## Labeo rohita ROHU_015529, Elongation factor 1-beta [A0A498NP09]

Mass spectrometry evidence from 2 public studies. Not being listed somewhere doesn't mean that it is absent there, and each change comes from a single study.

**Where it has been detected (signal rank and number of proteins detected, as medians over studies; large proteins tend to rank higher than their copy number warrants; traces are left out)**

• kidney (Labeo rohita with Edwardsiella tarda) | no. 340 of 660 (1 study)
• kidney | no. 420 of 820 (1 study)
• intestine | no. 1000 of 2000 (1 study)